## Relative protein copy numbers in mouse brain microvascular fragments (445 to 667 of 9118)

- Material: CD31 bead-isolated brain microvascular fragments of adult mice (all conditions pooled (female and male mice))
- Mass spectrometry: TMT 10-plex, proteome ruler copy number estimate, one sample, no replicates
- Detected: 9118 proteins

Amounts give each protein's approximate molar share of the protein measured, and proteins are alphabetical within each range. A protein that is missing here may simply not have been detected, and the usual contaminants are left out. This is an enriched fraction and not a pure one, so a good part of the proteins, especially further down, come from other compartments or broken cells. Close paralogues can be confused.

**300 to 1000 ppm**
{"symbol": "Abcg2", "name": "ATP binding cassette subfamily G member 2 (Junior blood group)"}
{"symbol": "Actn4", "name": "Alpha-actinin-4"}
{"symbol": "Actr1a", "name": "ARP1 actin-related protein 1A, centractin alpha"}
{"symbol": "Adh1", "name": "Alcohol dehydrogenase 1"}
{"symbol": "Aldh6a1", "name": "Methylmalonate-semialdehyde/malonate-semialdehyde dehydrogenase [acylating], mitochondrial"}
{"symbol": "Aldh9a1", "name": "4-trimethylaminobutyraldehyde dehydrogenase"}
{"symbol": "Aldoa", "name": "Fructose-bisphosphate aldolase A"}
{"symbol": "Alpl", "name": "Alkaline phosphatase, tissue-nonspecific isozyme"}
{"symbol": "Alyref", "name": "THO complex subunit 4"}
{"symbol": "Anpep", "name": "Aminopeptidase N"}
{"symbol": "Aoc3", "name": "Amine oxidase [copper-containing] 3"}
{"symbol": "Api5", "name": "Apoptosis inhibitor 5"}
{"symbol": "Arf3", "name": "ADP-ribosylation factor 3"}
{"symbol": "Arl1", "name": "ADP-ribosylation factor-like protein 1"}
{"symbol": "Arpc1b", "name": "Actin-related protein 2/3 complex subunit 1B"}
{"symbol": "Atp6v0d1", "name": "V-type proton ATPase subunit d 1"}
{"symbol": "Atp6v1a", "name": "V-type proton ATPase catalytic subunit A"}
{"symbol": "B4galt1", "name": "Beta-1,4-galactosyltransferase 1"}
{"symbol": "Cbr1", "name": "Carbonyl reductase [NADPH] 1"}
{"symbol": "Cbx1", "name": "Chromobox protein homolog 1"}
{"symbol": "Cct5", "name": "T-complex protein 1 subunit epsilon"}
{"symbol": "Cct6a", "name": "chaperonin containing Tcp1, subunit 6a (zeta)"}
{"symbol": "Cct8", "name": "T-complex protein 1 subunit theta"}
{"symbol": "Cd34", "name": "Hematopoietic progenitor cell antigen CD34"}
{"symbol": "Cdc37", "name": "Hsp90 co-chaperone Cdc37"}
{"symbol": "Cdh5", "name": "Cadherin-5"}
{"symbol": "Cds2", "name": "Phosphatidate cytidylyltransferase 2"}
{"symbol": "Clic1", "name": "Chloride intracellular channel protein 1"}
{"symbol": "Cmpk1", "name": "cytidine monophosphate (UMP-CMP) kinase 1"}
{"symbol": "Cndp2", "name": "Cytosolic non-specific dipeptidase"}
{"symbol": "Cox7c", "name": "Cytochrome c oxidase subunit 7C, mitochondrial"}
{"symbol": "Cpne1", "name": "Copine-1"}
{"symbol": "Cryl1", "name": "Lambda-crystallin homolog"}
{"symbol": "Csnk2a1", "name": "Casein kinase II subunit alpha"}
{"symbol": "Cst3", "name": "cystatin C"}
{"symbol": "Ctnna1", "name": "Catenin alpha-1"}
{"symbol": "Ctnnb1", "name": "Catenin beta-1"}
{"symbol": "Czib", "name": "CXXC motif containing zinc binding protein"}
{"symbol": "Ddc", "name": "Aromatic-L-amino-acid decarboxylase"}
{"symbol": "Ddost", "name": "Dolichyl-diphosphooligosaccharide--protein glycosyltransferase 48 kDa subunit"}
{"symbol": "Ddx17", "name": "Probable ATP-dependent RNA helicase DDX17"}
{"symbol": "Ddx39b", "name": "Spliceosome RNA helicase Ddx39b"}
{"symbol": "Decr1", "name": "2,4-dienoyl-CoA reductase [(3E)-enoyl-CoA-producing], mitochondrial"}
{"symbol": "Dhrs7", "name": "Dehydrogenase/reductase SDR family member 7"}
{"symbol": "Dkc1", "name": "H/ACA ribonucleoprotein complex subunit DKC1"}
{"symbol": "Dlat", "name": "Dihydrolipoyllysine-residue acetyltransferase component of pyruvate dehydrogenase complex, mitochondrial"}
{"symbol": "Echs1", "name": "Enoyl-CoA hydratase, mitochondrial"}
{"symbol": "Eci2", "name": "Enoyl-CoA delta isomerase 2"}
{"symbol": "Eif1ax", "name": "Eukaryotic translation initiation factor 1A, X-chromosomal"}
{"symbol": "Eif4a3", "name": "Eukaryotic initiation factor 4A-III"}
{"symbol": "Elob", "name": "Elongin-B"}
{"symbol": "Fcer1g", "name": "High affinity immunoglobulin epsilon receptor subunit gamma"}
{"symbol": "Fermt2", "name": "Fermitin family homolog 2"}
{"symbol": "Flnb", "name": "Filamin-B"}
{"symbol": "Fundc2", "name": "FUN14 domain-containing protein 2"}
{"symbol": "Gatm", "name": "Glycine amidinotransferase, mitochondrial"}
{"symbol": "Gna11", "name": "Guanine nucleotide-binding protein subunit alpha-11"}
{"symbol": "Gna13", "name": "Guanine nucleotide-binding protein subunit alpha-13"}
{"symbol": "Gnaq", "name": "Guanine nucleotide-binding protein G(q) subunit alpha"}
{"symbol": "Gnas", "name": "Guanine nucleotide-binding protein G(s) subunit alpha isoforms short"}
{"symbol": "Gpd1l", "name": "Glycerol-3-phosphate dehydrogenase 1-like protein"}
{"symbol": "Gpx1", "name": "Glutathione peroxidase 1"}
{"symbol": "Gpx4", "name": "Phospholipid hydroperoxide glutathione peroxidase GPX4"}
{"symbol": "Gsr", "name": "Glutathione reductase, mitochondrial"}
{"symbol": "Hexb", "name": "Beta-hexosaminidase subunit beta"}
{"symbol": "Hmga1", "name": "high mobility group AT-hook 1"}
{"symbol": "Hmgb2", "name": "High mobility group protein B2"}
{"symbol": "Hmgcs2", "name": "Hydroxymethylglutaryl-CoA synthase, mitochondrial"}
{"symbol": "Hnrnpf", "name": "Heterogeneous nuclear ribonucleoprotein F"}
{"symbol": "Hsd17b10", "name": "hydroxysteroid (17-beta) dehydrogenase 10"}
{"symbol": "Hspa4", "name": "heat shock protein 4"}
{"symbol": "Idh3a", "name": "Isocitrate dehydrogenase [NAD] subunit alpha, mitochondrial"}
{"symbol": "Itm2a", "name": "Integral membrane protein 2A"}
{"symbol": "Kctd12", "name": "potassium channel tetramerisation domain containing 12"}
{"symbol": "Kif5b", "name": "Kinesin-1 heavy chain"}
{"symbol": "Lamp1", "name": "Lysosome-associated membrane glycoprotein 1"}
{"symbol": "Lcp1", "name": "Plastin-2"}
{"symbol": "Lmnb2", "name": "lamin B2"}
{"symbol": "Mapk1", "name": "Mitogen-activated protein kinase 1"}
{"symbol": "Mecp2", "name": "Methyl-CpG-binding protein 2"}
{"symbol": "Mlec", "name": "Malectin"}
{"symbol": "Mtarc2", "name": "Mitochondrial amidoxime reducing component 2"}
{"symbol": "Mylk", "name": "myosin, light polypeptide kinase"}
{"symbol": "Napb", "name": "Beta-soluble NSF attachment protein"}
{"symbol": "Napg", "name": "Gamma-soluble NSF attachment protein"}
{"symbol": "Ndufa10", "name": "NADH dehydrogenase [ubiquinone] 1 alpha subcomplex subunit 10, mitochondrial"}
{"symbol": "Ndufb5", "name": "NADH dehydrogenase [ubiquinone] 1 beta subcomplex subunit 5, mitochondrial"}
{"symbol": "Ndufs3", "name": "NADH dehydrogenase [ubiquinone] iron-sulfur protein 3, mitochondrial"}
{"symbol": "Ndufs7", "name": "NADH dehydrogenase [ubiquinone] iron-sulfur protein 7, mitochondrial"}
{"symbol": "Ndufs8", "name": "NADH dehydrogenase [ubiquinone] iron-sulfur protein 8, mitochondrial"}
{"symbol": "Ndufv1", "name": "NADH:ubiquinone oxidoreductase core subunit V1"}
{"symbol": "Nedd8", "name": "Ubiquitin-like protein NEDD8"}
{"symbol": "Nipsnap2", "name": "nipsnap homolog 2"}
{"symbol": "Nme1", "name": "Nucleoside diphosphate kinase A"}
{"symbol": "Pa2g4", "name": "Proliferation-associated protein 2G4"}
{"symbol": "Pafah1b1", "name": "Platelet-activating factor acetylhydrolase IB subunit beta"}
{"symbol": "Pdlim1", "name": "PDZ and LIM domain protein 1"}
{"symbol": "Pgd", "name": "6-phosphogluconate dehydrogenase, decarboxylating"}
{"symbol": "Pgm2", "name": "Phosphopentomutase"}
{"symbol": "Pgrmc1", "name": "Membrane-associated progesterone receptor component 1"}
{"symbol": "Pls3", "name": "plastin 3 (T-isoform)"}
{"symbol": "Poglut1", "name": "Protein O-glucosyltransferase 1"}
{"symbol": "Ppid", "name": "Peptidyl-prolyl cis-trans isomerase D"}
{"symbol": "Ppm1f", "name": "Protein phosphatase 1F"}
{"symbol": "Ppp1cb", "name": "Serine/threonine-protein phosphatase PP1-beta catalytic subunit"}
{"symbol": "Prkar1a", "name": "cAMP-dependent protein kinase type I-alpha regulatory subunit"}
{"symbol": "Prkar2a", "name": "protein kinase, cAMP dependent regulatory, type II alpha"}
{"symbol": "Psma1", "name": "Proteasome subunit alpha type-1"}
{"symbol": "Psma3", "name": "Proteasome subunit alpha type-3"}
{"symbol": "Psmb3", "name": "Proteasome subunit beta type-3"}
{"symbol": "Psmb5", "name": "Proteasome subunit beta type-5"}
{"symbol": "Psmb6", "name": "Proteasome subunit beta type-6"}
{"symbol": "Psmd6", "name": "26S proteasome non-ATPase regulatory subunit 6"}
{"symbol": "QNG1", "name": "Queuosine 5'-phosphate N-glycosylase/hydrolase"}
{"symbol": "Rab10", "name": "Ras-related protein Rab-10"}
{"symbol": "Rab5a", "name": "Ras-related protein Rab-5A"}
{"symbol": "Rab5c", "name": "Ras-related protein Rab-5C"}
{"symbol": "Rab8b", "name": "Ras-related protein Rab-8B"}
{"symbol": "Rala", "name": "Ras-related protein Ral-A"}
{"symbol": "Ralb", "name": "Ras-related protein Ral-B"}
{"symbol": "Rbpj", "name": "recombination signal binding protein for immunoglobulin kappa J region"}
{"symbol": "Rcn2", "name": "Reticulocalbin-2"}
{"symbol": "Rhob", "name": "Rho-related GTP-binding protein RhoB"}
{"symbol": "Rpl3", "name": "Large ribosomal subunit protein uL3"}
{"symbol": "Rpl34", "name": "Large ribosomal subunit protein eL34"}
{"symbol": "Rpl4", "name": "Large ribosomal subunit protein uL4"}
{"symbol": "Rps19", "name": "Small ribosomal subunit protein eS19"}
{"symbol": "Rps2", "name": "Small ribosomal subunit protein uS5"}
{"symbol": "Samm50", "name": "Sorting and assembly machinery component 50 homolog"}
{"symbol": "Sbds", "name": "Ribosome maturation protein SBDS"}
{"symbol": "Scamp1", "name": "Secretory carrier-associated membrane protein 1"}
{"symbol": "Sdhb", "name": "Succinate dehydrogenase [ubiquinone] iron-sulfur subunit, mitochondrial"}
{"symbol": "Sec22b", "name": "Vesicle-trafficking protein SEC22b"}
{"symbol": "Septin4", "name": "Septin-4"}
{"symbol": "Septin9", "name": "Septin-9"}
{"symbol": "Sh3bgrl", "name": "Adapter Sh3bgrl"}
{"symbol": "Slc25a12", "name": "Electrogenic aspartate/glutamate antiporter SLC25A12, mitochondrial"}
{"symbol": "Slc25a4", "name": "ADP/ATP translocase 1"}
{"symbol": "Sri", "name": "Sorcin"}
{"symbol": "Srsf2", "name": "Serine/arginine-rich splicing factor 2"}
{"symbol": "Strap", "name": "Serine-threonine kinase receptor-associated protein"}
{"symbol": "Stx1b", "name": "Syntaxin-1B"}
{"symbol": "Stx7", "name": "syntaxin 7"}
{"symbol": "Suclg1", "name": "Succinate--CoA ligase [ADP/GDP-forming] subunit alpha, mitochondrial"}
{"symbol": "Syp", "name": "Synaptophysin"}
{"symbol": "Sypl1", "name": "Synaptophysin-like protein 1"}
{"symbol": "Tcp1", "name": "T-complex protein 1 subunit alpha"}
{"symbol": "Tecr", "name": "Very-long-chain enoyl-CoA reductase"}
{"symbol": "Tmed7", "name": "transmembrane p24 trafficking protein 7"}
{"symbol": "Tmed9", "name": "transmembrane p24 trafficking protein 9"}
{"symbol": "Tra2b", "name": "transformer 2 beta"}
{"symbol": "Trappc3", "name": "Trafficking protein particle complex subunit 3"}
{"symbol": "Tst", "name": "Thiosulfate sulfurtransferase"}
{"symbol": "Tubb5", "name": "Tubulin beta-5 chain"}
{"symbol": "Twf2", "name": "Twinfilin-2"}
{"symbol": "Use1", "name": "Vesicle transport protein USE1"}
{"symbol": "Vamp8", "name": "vesicle-associated membrane protein 8"}
{"symbol": "Vapb", "name": "vesicle-associated membrane protein, associated protein B and C"}
{"symbol": "Vps35", "name": "Vacuolar protein sorting-associated protein 35"}
{"symbol": "Wasf2", "name": "Actin-binding protein WASF2"}

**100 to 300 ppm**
{"gene": "Abat", "name": "4-aminobutyrate aminotransferase, mitochondrial"}
{"gene": "Atox1", "name": "Copper transport protein ATOX1"}
{"gene": "Atp1a1", "name": "Sodium/potassium-transporting ATPase subunit alpha-1"}
{"gene": "Atp5mg", "name": "ATP synthase F(0) complex subunit g, mitochondrial"}
{"gene": "Atp5mk", "name": "ATP synthase F(0) complex subunit k, mitochondrial"}
{"gene": "Cct7", "name": "T-complex protein 1 subunit eta"}
{"gene": "Ctsb", "name": "Cathepsin B"}
{"gene": "Cyc1", "name": "Cytochrome c1, heme protein, mitochondrial"}
{"gene": "Dcps", "name": "m7GpppX diphosphatase"}
{"gene": "Dek", "name": "Protein DEK"}
{"gene": "Dnaja1", "name": "DnaJ homolog subfamily A member 1"}
{"gene": "Dync1i2", "name": "dynein cytoplasmic 1 intermediate chain 2"}
{"gene": "Ehd1", "name": "EH domain-containing protein 1"}
{"gene": "Erp44", "name": "Endoplasmic reticulum resident protein 44"}
{"gene": "Etfdh", "name": "Electron transfer flavoprotein-ubiquinone oxidoreductase, mitochondrial"}
{"gene": "Fabp7", "name": "Fatty acid-binding protein, brain"}
{"gene": "Fbl", "name": "rRNA 2'-O-methyltransferase fibrillarin"}
{"gene": "Fscn1", "name": "Fascin"}
{"gene": "Gdi1", "name": "Rab GDP dissociation inhibitor alpha"}
{"gene": "Glo1", "name": "Lactoylglutathione lyase"}
{"gene": "Gnb2", "name": "Guanine nucleotide-binding protein G(I)/G(S)/G(T) subunit beta-2"}
{"gene": "Gng11", "name": "Guanine nucleotide-binding protein G(I)/G(S)/G(O) subunit gamma-11"}
{"gene": "Got1", "name": "Aspartate aminotransferase, cytoplasmic"}
{"gene": "Grb2", "name": "Growth factor receptor-bound protein 2"}
{"gene": "Gsn", "name": "Gelsolin"}
{"gene": "Impa1", "name": "inositol (myo)-1(or 4)-monophosphatase 1"}
{"gene": "Lama2", "name": "Laminin subunit alpha-2"}
{"gene": "Lxn", "name": "Latexin"}
{"gene": "Mtap", "name": "S-methyl-5'-thioadenosine phosphorylase"}
{"gene": "Myl9", "name": "Myosin regulatory light polypeptide 9"}
{"gene": "Napa", "name": "Alpha-soluble NSF attachment protein"}
{"gene": "Ndufa12", "name": "NADH dehydrogenase [ubiquinone] 1 alpha subcomplex subunit 12"}
{"gene": "Ndufa2", "name": "NADH dehydrogenase [ubiquinone] 1 alpha subcomplex subunit 2"}
{"gene": "Ndufv2", "name": "NADH dehydrogenase [ubiquinone] flavoprotein 2, mitochondrial"}
{"gene": "Nebl", "name": "LIM zinc-binding domain-containing Nebulette"}
{"gene": "Ostf1", "name": "osteoclast stimulating factor 1"}
{"gene": "Otub1", "name": "OTU domain, ubiquitin aldehyde binding 1"}
{"gene": "Palm", "name": "Paralemmin-1"}
{"gene": "Palmd", "name": "palmdelphin"}
{"gene": "Pdia4", "name": "protein disulfide isomerase associated 4"}
{"gene": "Ppt1", "name": "Palmitoyl-protein thioesterase 1"}
{"gene": "Prkar2b", "name": "cAMP-dependent protein kinase type II-beta regulatory subunit"}
{"gene": "Pura", "name": "Transcriptional activator protein Pur-alpha"}
{"gene": "Rps15a", "name": "Small ribosomal subunit protein uS8"}
{"gene": "Rpsa", "name": "Small ribosomal subunit protein uS2"}
{"gene": "Rtcb", "name": "RNA-splicing ligase RtcB homolog"}
{"gene": "Rtn3", "name": "Reticulon-3"}
{"gene": "Sap18b", "name": "Sin3-associated polypeptide 18B"}
{"gene": "Scarb2", "name": "Lysosome membrane protein 2"}
{"gene": "Snca", "name": "Alpha-synuclein"}
{"gene": "Snx6", "name": "Sorting nexin-6"}
{"gene": "Srsf5", "name": "Serine/arginine-rich splicing factor 5"}
{"gene": "Srsf9", "name": "Serine/arginine-rich splicing factor 9"}
{"gene": "Ssr1", "name": "Translocon-associated protein subunit alpha"}
{"gene": "Ssr3", "name": "Translocon-associated protein subunit gamma"}
{"gene": "Tmx3", "name": "Protein disulfide-isomerase TMX3"}
{"gene": "Tsn", "name": "Translin"}
{"gene": "Tspan9", "name": "Tetraspanin-9"}
{"gene": "Ube2n", "name": "Ubiquitin-conjugating enzyme E2 N"}
{"gene": "Uqcrh", "name": "Cytochrome b-c1 complex subunit 6, mitochondrial"}
{"gene": "Vamp5", "name": "vesicle-associated membrane protein 5"}
{"gene": "Vps26b", "name": "Vacuolar protein sorting-associated protein 26B"}
{"gene": "Wdr82", "name": "WD repeat-containing protein 82"}